**Gabra3, Gamma-aminobutyric acid receptor subunit alpha-3, Mus musculus**

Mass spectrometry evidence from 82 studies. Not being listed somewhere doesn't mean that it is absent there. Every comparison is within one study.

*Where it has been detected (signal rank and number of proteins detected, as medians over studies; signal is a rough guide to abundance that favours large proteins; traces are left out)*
hippocampal neurons — rank 1700 of 8000 (1 study)
mixed forebrain culture — rank 1700 of 3300 (1 study)
prefrontal cortex — rank 2300 of 5600 (4 studies, 2100 to 2400)
striatum — rank 2800 of 8300 (2 studies, 2000 to 3600)
spinal cord — rank 1800 of 3300 (3 studies, 1600 to 2700)
cortical neurons — rank 2700 of 6500 (2 studies, 2600 to 2800)
hypothalamus — rank 3000 of 7100 (3 studies, 2700 to 3000)
cortico-hippocampal neurons — rank 2200 of 3800 (1 study)
thalamus — rank 3400 of 8800 (1 study)
brain — rank 2800 of 6000 (27 studies, middle half 2000 to 3400)
retina — rank 3000 of 6100 (5 studies, 2400 to 3700)
cerebral cortex — rank 2900 of 5600 (10 studies, middle half 2700 to 3000)
olfactory bulb — rank 2800 of 5200 (2 studies, 1800 to 3800)
primary neurons — rank 3800 of 9200 (1 study)
hippocampus — rank 3300 of 6000 (11 studies, middle half 2800 to 3900)
frontal cortex — rank 3400 of 5400 (2 studies, 2600 to 4100)
cultured hippocampal neurons — rank 3100 of 4400 (1 study)
liver — rank 5600 of 8100 (2 studies, 3900 to 7300)

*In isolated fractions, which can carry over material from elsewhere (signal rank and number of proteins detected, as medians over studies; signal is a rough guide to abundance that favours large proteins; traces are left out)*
brain, extracellular vesicles — rank 960 of 3700 (1 study)
striatum, synaptosomes — rank 1600 of 7800 (1 study)
cerebral cortex, synaptoneurosomes — rank 1800 of 8600 (1 study)

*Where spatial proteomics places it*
plasma membrane — cortical neurons

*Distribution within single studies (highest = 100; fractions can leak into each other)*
brain 100, liver 19, kidney 18
brain 100, liver 19, kidney 16
dorsal spinal cord 100

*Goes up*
polysome fraction from neocortex of CD-1 mice; E17 vs E15.5: 1.6× (n=3)

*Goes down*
brain of C57BL/6J mice; 4 weeks vs 1 week of age: 1.9× (n=9)

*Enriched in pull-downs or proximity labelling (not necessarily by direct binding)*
streptavidin pull-downs of biotinylated proteins from isolated cortical blood vessels of adult mice with astrocyte-specific AAV expression; astrocyte TurboID endfoot pull-down vs tdTomato control pull-down, both PBS-injected: 3.4× (n=3)
biotin-poly-dG (15-mer) pull-downs from brain lysate of 16-week-old C57BL/6J mice vs biotin-poly-dA (15-mer) pull-downs from brain lysate of 16-week-old C57BL/6J mice; poly-dG pull-down vs poly-dA pull-down: 7.6× (n=2)
biotinylated proteins captured from hippocampal CA1 pyramidal neurons of mice; PSD95 intrabody-TurboID vs control TurboID, wild-type mice, 1 month: 2.6× (n=4)
biotinylated proteins captured from hippocampal CA1 pyramidal neurons of mice; PSD95 intrabody-TurboID vs control TurboID, AppNL-G-F mice, 1 month: 2.6× (n=4)
biotinylated proteins captured from hippocampal CA1 pyramidal neurons of mice; PSD95 intrabody-TurboID vs control TurboID, wild-type mice, 6 months: 3.1× (n=4)
biotinylated proteins captured from hippocampal CA1 pyramidal neurons of mice; PSD95 intrabody-TurboID vs control TurboID, AppNL-G-F mice, 6 months: 2.8× (n=4); this study has 3 more such comparisons
immunoprecipitates from mouse hippocampus extract; anti-α1 IP vs anti-Gria2/3 control IP: 96× (n=4)
immunoprecipitates from mouse hippocampus extract; anti-α5 IP vs anti-Gria2/3 control IP: 26× (n=4)
immunoprecipitates from mouse hippocampus extract; anti-Neuroligin 2 IP vs anti-Gria2/3 control IP: 17× (n=4)
immunoprecipitates from mouse olfactory bulb extract; anti-α1 IP vs anti-Gria2/3 control IP: 120× (n=4)
immunoprecipitates from mouse olfactory bulb extract; anti-α5 IP vs anti-Gria2/3 control IP: 20× (n=4)
immunoprecipitates from mouse olfactory bulb extract; anti-Neuroligin 2 IP vs anti-Gria2/3 control IP: 50× (n=4)
streptavidin pull-downs from somatosensory cortex of Tlx3-Cre mice (layer 5 IT neurons); PSD-targeted TurboID vs no TurboID: 2× (n=2)

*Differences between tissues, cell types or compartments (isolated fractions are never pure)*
Mus musculus; brain capillary fraction vs whole brain lysate: 2.5× lower (n=4)
Mus musculus; isolated brain endothelial cells vs full brain tissue: quantified only in Full brain (n=4)
Mus musculus synaptic membranes; cerebellum vs hippocampus, males: 4.1× lower (n=4)
Mus musculus; dorsal spinal cord vs dorsal root ganglia: quantified only in Spinal cord (n=6)
Mus musculus; kidney vs brain: 5.6× lower (n=2)
Mus musculus; kidney vs brain: 6.3× lower (n=2)
Mus musculus; liver vs brain: 5.3× lower (n=2)

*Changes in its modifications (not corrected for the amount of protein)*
T414 phosphorylation (P26049): cultured hippocampal neurons from mouse embryos (DIV21); high KCl (56 mM, 5 min) vs low KCl (5.6 mM, 5 min): 1.8× lower (n=4)
T429 phosphorylation (P26049): hippocampus of adult male C57BL/6N mice; pilocarpine-induced status epilepticus vs mock treatment, both 24 h after, diazepam given to both: 1.4× lower (n=4)